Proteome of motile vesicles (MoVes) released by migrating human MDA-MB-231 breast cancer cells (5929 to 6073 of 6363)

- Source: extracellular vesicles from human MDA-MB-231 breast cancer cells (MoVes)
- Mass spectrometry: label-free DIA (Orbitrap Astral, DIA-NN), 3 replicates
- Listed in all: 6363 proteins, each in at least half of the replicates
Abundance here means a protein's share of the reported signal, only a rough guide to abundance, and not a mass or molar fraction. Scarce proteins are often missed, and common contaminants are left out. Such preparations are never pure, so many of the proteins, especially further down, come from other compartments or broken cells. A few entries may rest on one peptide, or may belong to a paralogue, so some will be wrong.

5929. Protein SON (SON)  2.5 ppm, known location: nucleus
5930. Coiled-coil domain-containing protein 80 (CCDC80)  2.5 ppm, known location: secreted and extracellular space
5931. mRNA (2'-O-methyladenosine-N(6)-)-methyltransferase (PCIF1)  2.5 ppm, known location: nucleus
5932. Ubiquitin domain-containing protein 2 (UBTD2)  2.5 ppm, known location: cytoplasm
5933. Guanine nucleotide-binding protein G(I)/G(S)/G(O) subunit gamma-2 (GNG2)  2.5 ppm, known location: cell membrane
5934. WD repeat-containing protein 19 (WDR19)  2.5 ppm, known location: cell projection and cilium
5935. Integrator complex subunit 8 (INTS8)  2.5 ppm, known location: nucleus and chromosome
5936. Hyaluronidase-2 (HYAL2)  2.5 ppm, known location: cell membrane
5937. Ubiquitin carboxyl-terminal hydrolase 33 (USP33)  2.5 ppm, known location: cytoplasm and perinuclear region
5938. BTB/POZ domain-containing protein 2 (BTBD2)  2.5 ppm, known location: cytoplasm
5939. Serglycin (SRGN)  2.5 ppm, known location: cytoplasmic granule and cytolytic granule
5940. Multivesicular body subunit 12B (MVB12B)  2.5 ppm, known location: endosome and late endosome membrane
5941. Centrin-2 (CETN2)  2.5 ppm, known location: cytoplasm and cytoskeleton
5942. Anaphase-promoting complex subunit 16 (ANAPC16)  2.5 ppm, known location: cytoplasm and nucleus
5943. Integrator complex assembly factor WDR73 (WDR73)  2.5 ppm, known location: cytoplasm and cytoskeleton
5944. Dehydrogenase/reductase SDR family member 6 (BDH2)  2.5 ppm, known location: cytoplasm
5945. DDB1- and CUL4-associated factor 13 (DCAF13)  2.5 ppm, known location: nucleus and nucleolus
5946. Histone H1.10 (H1-10)  2.5 ppm, known location: nucleus and chromosome
5947. Cytosolic 10-formyltetrahydrofolate dehydrogenase (ALDH1L1)  2.5 ppm, known location: cytoplasm and cytosol
5948. Cystinosin (CTNS)  2.4 ppm, known location: lysosome and melanosome membrane
5949. S-adenosylmethionine synthase isoform type-1 (MAT1A)  2.4 ppm
5950. Discoidin, CUB and LCCL domain-containing protein 1 (DCBLD1)  2.4 ppm, known location: membrane
5951. pre-rRNA 2'-O-ribose RNA methyltransferase FTSJ3 (FTSJ3)  2.4 ppm, known location: nucleus and nucleolus
5952. Prostaglandin E2 receptor EP4 subtype (PTGER4)  2.4 ppm, known location: cell membrane
5953. mRNA-capping enzyme (RNGTT)  2.4 ppm, known location: nucleus
5954. Tumor necrosis factor ligand superfamily member 9 (TNFSF9)  2.4 ppm, known location: membrane
5955. General transcription and DNA repair factor IIH helicase/translocase subunit XPB (ERCC3)  2.4 ppm, known location: nucleus
5956. Interleukin-17 receptor C (IL17RC)  2.4 ppm, known location: cell membrane
5957. S1 RNA-binding domain-containing protein 1 (SRBD1)  2.4 ppm
5958. Sphingomyelin phosphodiesterase 2 (SMPD2)  2.4 ppm, known location: cell membrane
5959. Transgelin-3 (TAGLN3)  2.4 ppm
5960. Ankyrin repeat and SOCS box protein 1 (ASB1)  2.4 ppm, known location: cytoplasm
5961. Glucosamine-6-phosphate deaminase 2 (GNPDA2)  2.4 ppm, known location: cytoplasm
5962. Protein cholesin (CHLSN)  2.4 ppm, known location: secreted
5963. Latexin (LXN)  2.4 ppm, known location: cytoplasm
5964. Mediator of RNA polymerase II transcription subunit 30 (MED30)  2.4 ppm, known location: nucleus
5965. Ribosomal oxygenase 1 (RIOX1)  2.4 ppm, known location: nucleus and nucleolus
5966. HEAT repeat-containing protein 5B (HEATR5B)  2.4 ppm, known location: cytoplasm and perinuclear region
5967. Calmodulin-regulated spectrin-associated protein 2 (CAMSAP2)  2.4 ppm, known location: cytoplasm and cytoskeleton
5968. Protein RRP5 homolog (PDCD11)  2.4 ppm, known location: nucleus and nucleolus
5969. Rho GTPase-activating protein 31 (ARHGAP31)  2.4 ppm, known location: cell projection and lamellipodium
5970. Brefeldin A-inhibited guanine nucleotide-exchange protein 3 (ARFGEF3)  2.4 ppm, known location: cytoplasm and cytoplasmic vesicle
5971. F-box/SPRY domain-containing protein 1 (FBXO45)  2.4 ppm, known location: secreted and postsynaptic cell membrane
5972. Cleavage and polyadenylation specificity factor subunit 4 (CPSF4)  2.4 ppm, known location: nucleus
5973. GRIP and coiled-coil domain-containing protein 2 (GCC2)  2.4 ppm, known location: cytoplasm and Golgi
5974. E3 ubiquitin-protein ligase MARCHF8 (MARCHF8)  2.4 ppm, known location: Golgi and endoplasmic reticulum
5975. Integrator complex subunit 1 (INTS1)  2.3 ppm, known location: nucleus
5976. Kinesin-like protein KIF21A (KIF21A)  2.3 ppm, known location: cytoplasm and cytoskeleton
5977. Ras-related protein M-Ras (MRAS)  2.3 ppm, known location: cell membrane
5978. Zinc finger CCHC domain-containing protein 8 (ZCCHC8)  2.3 ppm, known location: nucleus and nucleoplasm
5979. V-type immunoglobulin domain-containing suppressor of T-cell activation (VSIR)  2.3 ppm, known location: cell membrane
5980. Cathepsin S (CTSS)  2.3 ppm, known location: lysosome and secreted
5981. Mth938 domain-containing protein (AAMDC)  2.3 ppm, known location: cytoplasm
5982. Transmembrane channel-like protein 8 (TMC8)  2.3 ppm, known location: endoplasmic reticulum and Golgi
5983. Protocadherin gamma-C3 (PCDHGC3)  2.3 ppm, known location: cell membrane
5984. AP-3 complex subunit mu-2 (AP3M2)  2.3 ppm, known location: Golgi and cytoplasmic vesicle membrane
5985. Nucleolar and coiled-body phosphoprotein 1 (NOLC1)  2.3 ppm, known location: nucleus and nucleolus
5986. E3 ubiquitin-protein ligase MARCHF7 (MARCHF7)  2.3 ppm, known location: cytoplasm
5987. Mediator of RNA polymerase II transcription subunit 8 (MED8)  2.3 ppm, known location: nucleus
5988. Autophagy-related protein 101 (ATG101)  2.3 ppm, known location: cytoplasm and preautophagosomal structure
5989. E3 ubiquitin-protein ligase TRIM4 (TRIM4)  2.3 ppm, known location: cytoplasm
5990. Melanoregulin (MREG)  2.3 ppm, known location: apical cell membrane and melanosome membrane
5991. Guanine nucleotide exchange factor C9orf72 (C9orf72)  2.3 ppm, known location: cytoplasm and nucleus
5992. Ribosome production factor 1 (RPF1)  2.3 ppm, known location: nucleus and nucleolus
5993. Zinc finger FYVE domain-containing protein 21 (ZFYVE21)  2.3 ppm, known location: cell junction and focal adhesion
5994. RNA-binding protein 42 (RBM42)  2.3 ppm, known location: nucleus and cytoplasm
5995. DNA-3-methyladenine glycosylase (MPG)  2.3 ppm, known location: cytoplasm and mitochondrion
5996. Paired amphipathic helix protein Sin3a (SIN3A)  2.2 ppm, known location: nucleus and nucleolus
5997. Oxysterol-binding protein-related protein 6 (OSBPL6)  2.2 ppm, known location: cytoplasm and cytosol
5998. Golgi SNAP receptor complex member 2 (GOSR2)  2.2 ppm, known location: Golgi and endoplasmic reticulum
5999. KATNB1-like protein 1 (KATNBL1)  2.2 ppm, known location: nucleus and cytoplasm
6000. Putative WAS protein family homolog 3 (WASH3P)  2.2 ppm, known location: early endosome and early endosome membrane
6001. MyoD family inhibitor domain-containing protein (MDFIC)  2.2 ppm, known location: nucleus and nucleolus
6002. Regulation of nuclear pre-mRNA domain-containing protein 1A (RPRD1A)  2.2 ppm, known location: nucleus
6003. Transmembrane and ubiquitin-like domain-containing protein 1 (TMUB1)  2.2 ppm, known location: membrane and postsynaptic cell membrane
6004. Tubulin alpha-3E chain (TUBA3E)  2.2 ppm, known location: cytoplasm and cytoskeleton
6005. Programmed cell death protein 2 (PDCD2)  2.2 ppm, known location: nucleus
6006. Acyl-CoA-binding domain-containing protein 5 (ACBD5)  2.2 ppm, known location: peroxisome
6007. Ubiquitin carboxyl-terminal hydrolase 28 (USP28)  2.2 ppm, known location: nucleus and nucleoplasm
6008. Amine oxidase [copper-containing] 3 (AOC3)  2.2 ppm, known location: cell membrane
6009. Trafficking protein particle complex subunit 13 (TRAPPC13)  2.2 ppm
6010. Zinc finger CCHC domain-containing protein 3 (ZCCHC3)  2.2 ppm, known location: cytoplasm
6011. E3 ubiquitin-protein ligase RNF144B (RNF144B)  2.2 ppm, known location: mitochondrion and cytoplasm
6012. Parafibromin (CDC73)  2.2 ppm, known location: nucleus
6013. Semaphorin-3B (SEMA3B)  2.2 ppm, known location: secreted and endoplasmic reticulum
6014. N(6)-adenosine-methyltransferase catalytic subunit METTL3 (METTL3)  2.2 ppm, known location: nucleus and cytoplasm
6015. SH3 domain-binding protein 5-like (SH3BP5L)  2.2 ppm
6016. RalA-binding protein 1 (RALBP1)  2.2 ppm, known location: cell membrane and cytoplasm
6017. Nonsense-mediated mRNA decay factor SMG7 (SMG7)  2.2 ppm, known location: cytoplasm and nucleus
6018. E3 ubiquitin ligase RNF121 (RNF121)  2.2 ppm, known location: endoplasmic reticulum
6019. Anaphase-promoting complex subunit CDC26 (CDC26)  2.2 ppm, known location: nucleus
6020. N(6)-adenosine-methyltransferase non-catalytic subunit METTL14 (METTL14)  2.1 ppm, known location: nucleus
6021. tRNA N(3)-cytidine methyltransferase METTL2B (METTL2B)  2.1 ppm, known location: cytoplasm
6022. Cleavage and polyadenylation specificity factor subunit 7 (CPSF7)  2.1 ppm, known location: nucleus and cytoplasm
6023. Nidogen-1 (NID1)  2.1 ppm, known location: secreted and extracellular space
6024. DEP domain-containing protein 1B (DEPDC1B)  2.1 ppm
6025. Pinin (PNN)  2.1 ppm, known location: nucleus and cell junction
6026. Cell growth-regulating nucleolar protein (LYAR)  2.1 ppm, known location: nucleus and nucleolus
6027. UBX domain-containing protein 4 (UBXN4)  2.1 ppm, known location: endoplasmic reticulum and nucleus
6028. Very long chain fatty acid elongase 6 (ELOVL6)  2.1 ppm, known location: endoplasmic reticulum
6029. Bifunctional arginine demethylase and lysyl-hydroxylase JMJD6 (JMJD6)  2.1 ppm, known location: nucleus and nucleoplasm
6030. AMP deaminase 3 (AMPD3)  2.1 ppm
6031. Ubiquitin thioesterase OTU1 (YOD1)  2.1 ppm, known location: cytoplasm
6032. Epsin-3 (EPN3)  2.1 ppm, known location: cytoplasm and perinuclear region
6033. ATP synthase F(1) complex subunit epsilon, mitochondrial (ATP5F1E)  2.1 ppm, known location: mitochondrion
6034. Matrix remodeling-associated protein 8 (MXRA8)  2.1 ppm, known location: cell membrane and cell junction
6035. Kelch domain-containing protein 4 (KLHDC4)  2.1 ppm
6036. Myeloid leukemia factor 2 (MLF2)  2.1 ppm, known location: cytoplasm and nucleus
6037. Uncharacterized aarF domain-containing protein kinase 2 (ADCK2)  2.1 ppm, known location: mitochondrion and membrane
6038. tRNA wybutosine-synthesizing protein 5 (TYW5)  2.1 ppm
6039. Thyroid hormone receptor-associated protein 3 (THRAP3)  2.1 ppm, known location: nucleus and nucleoplasm
6040. Pleckstrin homology domain-containing family O member 1 (PLEKHO1)  2 ppm, known location: cell membrane and nucleus
6041. Centrosomal protein of 41 kDa (CEP41)  2 ppm, known location: cytoplasm and cytoskeleton
6042. Transmembrane protein 171 (TMEM171)  2 ppm, known location: membrane
6043. Polyadenylate-binding protein-interacting protein 2 (PAIP2)  2 ppm, known location: cytoplasm
6044. Protein-lysine N-methyltransferase SMYD4 (SMYD4)  2 ppm, known location: nucleus and cytoplasm
6045. Histone chaperone ASF1A (ASF1A)  2 ppm, known location: nucleus and chromosome
6046. Receptor expression-enhancing protein 6 (REEP6)  2 ppm, known location: endoplasmic reticulum and cytoplasmic vesicle
6047. TATA element modulatory factor (TMF1)  2 ppm, known location: cytoplasm and nucleus
6048. Ral GTPase-activating protein subunit alpha-2 (RALGAPA2)  2 ppm, known location: cytoplasm
6049. Protein LRATD2 (LRATD2)  2 ppm
6050. Fucose-1-phosphate guanylyltransferase (FPGT)  2 ppm, known location: cytoplasm
6051. Palmitoyltransferase ZDHHC1 (ZDHHC1)  2 ppm, known location: endosome membrane and endoplasmic reticulum
6052. Fructose-2,6-bisphosphatase TIGAR (TIGAR)  2 ppm, known location: cytoplasm and nucleus
6053. Wings apart-like protein homolog (WAPL)  2 ppm, known location: nucleus and chromosome
6054. Interferon regulatory factor 2-binding protein 1 (IRF2BP1)  2 ppm, known location: nucleus
6055. Kelch-like protein 5 (KLHL5)  2 ppm, known location: cytoplasm and cytoskeleton
6056. Protein virilizer homolog (VIRMA)  2 ppm, known location: nucleus and nucleoplasm
6057. Mediator of DNA damage checkpoint protein 1 (MDC1)  2 ppm, known location: nucleus and chromosome
6058. Nucleolar protein 10 (NOL10)  2 ppm, known location: nucleus and nucleolus
6059. Phosphorylase b kinase regulatory subunit alpha, liver isoform (PHKA2)  2 ppm, known location: cell membrane
6060. Arylsulfatase G (ARSG)  2 ppm, known location: lysosome
6061. MAP7 domain-containing protein 3 (MAP7D3)  2 ppm, known location: cytoplasm and cytoskeleton
6062. NEDD4-binding protein 1 (N4BP1)  2 ppm, known location: cytoplasm and cytosol
6063. WD repeat, SAM and U-box domain-containing protein 1 (WDSUB1)  2 ppm
6064. Uridine-cytidine kinase 1 (UCK1)  2 ppm
6065. Protrudin (ZFYVE27)  1.9 ppm, known location: recycling endosome membrane and endoplasmic reticulum
6066. Nucleosome-remodeling factor subunit BPTF (BPTF)  1.9 ppm, known location: cytoplasm and nucleus
6067. E3 ubiquitin-protein ligase ZNRF1 (ZNRF1)  1.9 ppm, known location: endosome and lysosome
6068. Cell division control protein 45 homolog (CDC45)  1.9 ppm, known location: nucleus and chromosome
6069. Multidrug and toxin extrusion protein 1 (SLC47A1)  1.9 ppm, known location: cell membrane and apical cell membrane
6070. Mitogen-activated protein kinase 8 (MAPK8)  1.9 ppm, known location: cytoplasm and nucleus
6071. Ubiquitin-conjugating enzyme E2 J1 (UBE2J1)  1.9 ppm, known location: endoplasmic reticulum
6072. Pogo transposable element with ZNF domain (POGZ)  1.9 ppm, known location: nucleus and chromosome
6073. ADP-ribosylation factor-like protein 17 (ARL17A)  1.9 ppm, known location: Golgi